## Canis lupus HNRNPH1 (Heterogeneous nuclear ribonucleoprotein H1)

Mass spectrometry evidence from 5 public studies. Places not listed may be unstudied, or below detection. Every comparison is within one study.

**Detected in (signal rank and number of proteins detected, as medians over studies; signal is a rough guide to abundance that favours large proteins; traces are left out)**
* endothelial colony-forming cells; rank 110 of 7200 (1 study)
* mammary tumor; rank 66 of 2000 (1 study)
* SI-6 cells (Canis lupus familiaris with Influenza A virus); rank 140 of 1300 (1 study)
* MDCK cells (Canis lupus familiaris with Influenza A virus); rank 160 of 1300 (1 study)

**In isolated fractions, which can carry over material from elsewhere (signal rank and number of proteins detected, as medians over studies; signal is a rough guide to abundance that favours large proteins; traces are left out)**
* jejunum, mucus; rank 270 of 3500 (1 study)
* duodenum, mucus; rank 300 of 3300 (1 study)
* ileum, mucus; rank 300 of 3100 (1 study)
* distal colon, mucus; rank 360 of 3600 (1 study)
* proximal colon, mucus; rank 380 of 3200 (1 study)
* cecum, mucus; rank 400 of 2700 (1 study)
* dog uterine stromal cells, extracellular vesicles; rank 480 of 2200 (1 study)